# Mus musculus Lrfn1 – Leucine-rich repeat and fibronectin type III domain-containing protein 1 [Q2WF71]

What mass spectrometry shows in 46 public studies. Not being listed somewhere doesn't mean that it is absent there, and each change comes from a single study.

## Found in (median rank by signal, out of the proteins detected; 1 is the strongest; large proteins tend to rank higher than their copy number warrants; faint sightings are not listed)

• dentate gyrus [#2100 of 3800 (2 studies, 2000 to 2200)]
• hippocampus [#2900 of 6300 (12 studies, middle half 2700 to 3800)]
• hippocampal neurons [#3200 of 7300 (2 studies, 3000 to 3300)]
• hypothalamus [#3800 of 7100 (2 studies)]
• thalamus [#4300 of 8800 (1 study)]
• cortex [#3900 of 6700 (1 study)]
• nucleus accumbens [#3600 of 5400 (1 study)]
• brain [#4100 of 6600 (15 studies, middle half 3400 to 4400)]
• cerebral cortex [#4200 of 6600 (3 studies, 3800 to 4300)]
• prefrontal cortex [#4100 of 6300 (2 studies, 4100 to 4200)]
• striatum [#4700 of 7700 (2 studies, 3900 to 5500)]
• cortical neurons [#4800 of 7700 (2 studies, 3700 to 5800)]
• primary neurons [#5200 of 9200 (1 study)]
• liver [#7200 of 11000 (1 study)]
• kidney [#7300 of 11000 (1 study)]

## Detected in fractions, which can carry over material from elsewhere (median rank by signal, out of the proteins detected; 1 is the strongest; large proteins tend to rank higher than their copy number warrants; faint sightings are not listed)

• hippocampus, synaptosomes [#2000 of 8100 (1 study)]
• cerebral cortex, synaptosomes [#2300 of 8100 (1 study)]

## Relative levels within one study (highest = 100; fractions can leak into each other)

• hippocampus 100, frontal cortex 81, tectum 71, olfactory bulb 55, down to cerebellum 29

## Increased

• pexidartinib (PLX3397) microglia depletion vs untreated control [cerebrospinal fluid of 3-month-old C57BL/6J mice]: 2.5-fold (n=9)

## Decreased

• lysolecithin lesion at 7 dpi vs no injection [corpus callosum of mice]: quantified only in 0 dpi control (n=4)
• lysolecithin lesion at 14 dpi vs no injection [corpus callosum of mice]: quantified only in 0 dpi control (n=5)

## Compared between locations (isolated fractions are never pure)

• cerebellum vs frontal cortex [Mus musculus]: 2.6-fold lower (n=8)